Title: Protein content of bone marrow from non-irradiated adult male C57BL/6 mice (rows 1–194 of 779)

Bone marrow was flushed from the femurs and tibias of untreated adult male C57BL/6 mice with a buffered salt solution containing fetal bovine serum, then lysed and digested for label-free proteomics. These animals were the unirradiated controls in a study of how marrow responds in the first day after a single 5.96 Gy whole-body X-ray dose.

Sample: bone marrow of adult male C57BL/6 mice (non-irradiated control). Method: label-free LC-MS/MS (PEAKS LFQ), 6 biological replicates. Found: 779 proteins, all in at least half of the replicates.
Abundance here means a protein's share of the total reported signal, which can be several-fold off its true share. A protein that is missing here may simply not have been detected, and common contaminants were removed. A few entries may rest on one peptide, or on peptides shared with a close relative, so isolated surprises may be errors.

Rank	Gene name	Protein name	Share (%)
1	H4c1	Histone H4	19
2	Hba	Hemoglobin subunit alpha	14
3	H3c2	Histone H3.2	6.6
4	S100a9	Protein S100-A9	4.7
5	Hbb-b1	Hemoglobin subunit beta-1	4.7
6	Actg1	Actin, cytoplasmic 2	2.9
7	Ngp	Neutrophilic granule protein	2.7
8	Chil3	Chitinase-like protein 3	1.7
9	H2aj	Histone H2A.J	1.6
10	H2bc4	Histone H2B type 1-C/E/G	0.96
11	Rpl3	Large ribosomal subunit protein uL3	0.81
12	H1-5	Histone H1.5	0.74
13	Ltf	Lactotransferrin	0.68
14	Ppia	Peptidyl-prolyl cis-trans isomerase A	0.64
15	Lcn2	Neutrophil gelatinase-associated lipocalin	0.63
16	Hist2h2aa1	Histone H2A type 2-A	0.58
17	Mpo	Myeloperoxidase	0.57
18	Prdx2	Peroxiredoxin-2	0.54
19	H1-4	Histone H1.4	0.52
20	Tpm4	Tropomyosin alpha-4 chain	0.48
21	Elane	Neutrophil elastase	0.46
22	Pfn1	Profilin-1	0.44
23	Camp	Cathelicidin antimicrobial peptide	0.41
24	Prg2	Bone marrow proteoglycan	0.39
25	Rpn1	Dolichyl-diphosphooligosaccharide--protein glycosyltransferase subunit 1	0.37
26	Coro1a	Coronin-1A	0.35
27	Gapdh	Glyceraldehyde-3-phosphate dehydrogenase	0.33
28	Tkt	Transketolase	0.32
29	Rplp2	Large ribosomal subunit protein P2	0.31
30	Flna	Filamin-A	0.3
31	Eef1a1	Elongation factor 1-alpha 1	0.29
32	Anxa1	Annexin A1	0.28
33	Arhgdib	Rho GDP-dissociation inhibitor 2	0.27
34	Pkm	Pyruvate kinase PKM	0.27
35	Ca2	Carbonic anhydrase 2	0.27
36	Ahcy	Adenosylhomocysteinase	0.27
37	Psap	Prosaposin	0.25
38	H1-2	Histone H1.2	0.24
39	Epx	Eosinophil peroxidase	0.23
40	Atp5f1a	ATP synthase F(1) complex subunit alpha, mitochondrial	0.22
41	Slc25a5	ADP/ATP translocase 2	0.22
42	Sod1	Superoxide dismutase [Cu-Zn]	0.21
43	Hnrnpk	Heterogeneous nuclear ribonucleoprotein K	0.21
44	Cotl1	Coactosin-like protein	0.21
45	Prdx5	Peroxiredoxin-5, mitochondrial	0.21
46	Cnn2	Calponin-2	0.2
47	H1-1	Histone H1.1	0.2
48	Lcp1	Plastin-2	0.2
49	S100a11	Protein S100-A11	0.19
50	Myl6	Myosin light polypeptide 6	0.19
51	Spta1	Spectrin alpha chain, erythrocytic 1	0.19
52	Calr	Calreticulin	0.19
53	Eno1	Alpha-enolase	0.19
54	Tln1	Talin-1	0.19
55	Rps16	Small ribosomal subunit protein uS9	0.18
56	Tmsb4x	Thymosin beta-4	0.18
57	Hspa2	Heat shock-related 70 kDa protein 2	0.18
58	Retnlg	Resistin-like gamma	0.17
59	Ncl	Nucleolin	0.17
60	Atp5f1b	ATP synthase F(1) complex catalytic subunit beta, mitochondrial	0.17
61	Slc4a1	Band 3 anion transport protein	0.16
62	Ldha	L-lactate dehydrogenase A chain	0.16
63	Myh9	Myosin-9	0.16
64	Eef2	Elongation factor 2	0.16
65	Rpl18	Large ribosomal subunit protein eL18	0.16
66	Hmgb2	High mobility group protein B2	0.15
67	Hsp90ab1	Heat shock protein HSP 90-beta	0.15
68	Pgk1	Phosphoglycerate kinase 1	0.15
69	Cap1	Adenylyl cyclase-associated protein 1	0.14
70	Pnp	Purine nucleoside phosphorylase	0.14
71	P4hb	Protein disulfide-isomerase	0.14
72	Rac2	Ras-related C3 botulinum toxin substrate 2	0.14
73	Aldoa	Fructose-bisphosphate aldolase A	0.13
74	Mmp9	Matrix metalloproteinase-9	0.13
75	Pgd	6-phosphogluconate dehydrogenase, decarboxylating	0.13
76	Ywhaz	14-3-3 protein zeta/delta	0.13
77	Rps3	Small ribosomal subunit protein uS3	0.13
78	Ca1	Carbonic anhydrase 1	0.13
79	Arpc4	Actin-related protein 2/3 complex subunit 4	0.13
80	Cbx3	Chromobox protein homolog 3	0.12
81	Hnrnpa2b1	Heterogeneous nuclear ribonucleoproteins A2/B1	0.12
82	Prtn3	Myeloblastin	0.12
83	Mdh2	Malate dehydrogenase, mitochondrial	0.12
84	Rps25	Small ribosomal subunit protein eS25	0.12
85	Rpl14	Large ribosomal subunit protein eL14	0.11
86	Aldh2	Aldehyde dehydrogenase, mitochondrial	0.11
87	Anp32b	Acidic leucine-rich nuclear phosphoprotein 32 family member B	0.11
88	Rps20	Small ribosomal subunit protein uS10	0.11
89	Gpx1	Glutathione peroxidase 1	0.11
90	Ctsg	Cathepsin G	0.11
91	Pdia3	Protein disulfide-isomerase A3	0.11
92	Blvrb	Flavin reductase (NADPH)	0.11
93	Rack1	Small ribosomal subunit protein RACK1	0.11
94	Rpl6	Large ribosomal subunit protein eL6	0.11
95	Zdbf2	DBF4-type zinc finger-containing protein 2 homolog	0.11
96	Gpi	Glucose-6-phosphate isomerase	0.1
97	Hsp90b1	Endoplasmin	0.1
98	Prdx1	Peroxiredoxin-1	0.1
99	Lta4h	Leukotriene A-4 hydrolase	0.1
100	Rps18	Small ribosomal subunit protein uS13	0.1
101	Hnrnpf	Heterogeneous nuclear ribonucleoprotein F	0.1
102	Rpl12	Large ribosomal subunit protein uL11	0.1
103	Tpi1	Triosephosphate isomerase	0.1
104	Txn	Thioredoxin	0.099
105	Rpl13	Large ribosomal subunit protein eL13	0.099
106	Rpl7a	Large ribosomal subunit protein eL8	0.098
107	Rps9	Small ribosomal subunit protein uS4	0.096
108	Dars1	Aspartate--tRNA ligase, cytoplasmic	0.095
109	Taldo1	Transaldolase	0.095
110	Cpz	Carboxypeptidase Z	0.094
111	Hnrnpu	Heterogeneous nuclear ribonucleoprotein U	0.093
112	Rpsa	Small ribosomal subunit protein uS2	0.092
113	Prdx6	Peroxiredoxin-6	0.092
114	Cd44	CD44 antigen	0.092
115	Rplp0	Large ribosomal subunit protein uL10	0.092
116	H2az2	Histone H2A.V	0.092
117	Rps8	Small ribosomal subunit protein eS8	0.092
118	Ahsp	Alpha-hemoglobin-stabilizing protein	0.091
119	Hsp90aa1	Heat shock protein HSP 90-alpha	0.091
120	Rps19	Small ribosomal subunit protein eS19	0.091
121	Cd177	CD177 antigen	0.09
122	Hspe1	10 kDa heat shock protein, mitochondrial	0.09
123	Hmgb1	High mobility group protein B1	0.09
124	Lgals1	Galectin-1	0.088
125	Pcna	Proliferating cell nuclear antigen	0.085
126	Rps12	Small ribosomal subunit protein eS12	0.085
127	Eef1d	Elongation factor 1-delta	0.084
128	Ear1	Eosinophil cationic protein 1	0.082
129	Rps4x	Small ribosomal subunit protein eS4	0.082
130	Rpl10a	Large ribosomal subunit protein uL1	0.081
131	Tpm3	Tropomyosin alpha-3 chain	0.081
132	Rps15a	Small ribosomal subunit protein uS8	0.079
133	Eif5a2	Eukaryotic translation initiation factor 5A-2	0.079
134	Isg15	Ubiquitin-like protein ISG15	0.078
135	Lmnb1	Lamin-B1	0.078
136	Cltc	Clathrin heavy chain 1	0.078
137	Eif4a1	Eukaryotic initiation factor 4A-I	0.078
138	Hnrnpa3	Heterogeneous nuclear ribonucleoprotein A3	0.078
139	Rps7	Small ribosomal subunit protein eS7	0.077
140	Actr3	Actin-related protein 3	0.076
141	Ptpn6	Tyrosine-protein phosphatase non-receptor type 6	0.075
142	Tagln2	Transgelin-2	0.075
143	Macroh2a1	Core histone macro-H2A.1	0.074
144	Rps6	Small ribosomal subunit protein eS6	0.074
145	Pgam1	Phosphoglycerate mutase 1	0.073
146	Rplp1	Large ribosomal subunit protein P1	0.072
147	Ctsd	Cathepsin D	0.072
148	Cycs	Cytochrome c, somatic	0.071
149	Ppib	Peptidyl-prolyl cis-trans isomerase B	0.07
150	Rps10	Small ribosomal subunit protein eS10	0.07
151	Rpl11	Large ribosomal subunit protein uL5	0.07
152	Slc39a8	Metal cation symporter ZIP8	0.069
153	Eef1g	Elongation factor 1-gamma	0.069
154	Pglyrp1	Peptidoglycan recognition protein 1	0.068
155	Mdh1	Malate dehydrogenase, cytoplasmic	0.067
156	Rpl27a	Large ribosomal subunit protein uL15	0.067
157	Arpc2	Actin-related protein 2/3 complex subunit 2	0.066
158	Ran	GTP-binding nuclear protein Ran	0.066
159	Rps2	Small ribosomal subunit protein uS5	0.065
160	Mcm4	DNA replication licensing factor MCM4	0.065
161	Psme1	Proteasome activator complex subunit 1	0.065
162	Serbp1	SERPINE1 mRNA-binding protein 1	0.065
163	Gdi2	Rab GDP dissociation inhibitor beta	0.065
164	Arpc1b	Actin-related protein 2/3 complex subunit 1B	0.064
165	Gsr	Glutathione reductase, mitochondrial	0.063
166	Gsn	Gelsolin	0.063
167	Hspd1	60 kDa heat shock protein, mitochondrial	0.062
168	Pabpc1	Polyadenylate-binding protein 1	0.061
169	Ubc	Polyubiquitin-C	0.06
170	G6pdx	Glucose-6-phosphate 1-dehydrogenase X	0.058
171	Rpl4	Large ribosomal subunit protein uL4	0.058
172	Atox1	Copper transport protein ATOX1	0.057
173	Tfrc	Transferrin receptor protein 1	0.057
174	Anxa3	Annexin A3	0.056
175	Mif	Macrophage migration inhibitory factor	0.056
176	Wdr1	WD repeat-containing protein 1	0.056
177	Pcbp1	Poly(rC)-binding protein 1	0.055
178	Rpl23a	Large ribosomal subunit protein uL23	0.055
179	Hnrnpab	Heterogeneous nuclear ribonucleoprotein A/B	0.055
180	Ezr	Ezrin	0.054
181	Myl12b	Myosin regulatory light chain 12B	0.053
182	Rps21	Small ribosomal subunit protein eS21	0.053
183	Anp32a	Acidic leucine-rich nuclear phosphoprotein 32 family member A	0.052
184	Hspa5	Endoplasmic reticulum chaperone BiP	0.052
185	Rp1	Oxygen-regulated protein 1	0.051
186	Arhgdia	Rho GDP-dissociation inhibitor 1	0.05
187	Ube2n	Ubiquitin-conjugating enzyme E2 N	0.05
188	Vcp	Transitional endoplasmic reticulum ATPase	0.05
189	Ncf2	Neutrophil cytosol factor 2	0.05
190	Srsf2	Serine/arginine-rich splicing factor 2	0.05
191	Lamp2	Lysosome-associated membrane glycoprotein 2	0.049
192	Hnrnpc	Heterogeneous nuclear ribonucleoproteins C1/C2	0.048
193	Uba1	Ubiquitin-like modifier-activating enzyme 1	0.048
194	Rps28	Small ribosomal subunit protein eS28	0.048

Values are each protein's percentage share of the total signal, not absolute amounts. Histones and hemoglobin lead the list, reflecting the marrow's dense nucleated cells and its red-cell content. Neutrophil proteins such as S100-A9, neutrophilic granule protein, lactotransferrin, lipocalin-2, myeloperoxidase, neutrophil elastase and cathelicidin are abundant, alongside eosinophil peroxidase and bone marrow proteoglycan at lower shares, consistent with the large share of developing granulocytes in mouse marrow. Albumin may partly come from plasma in the marrow and partly from the serum in the flushing medium.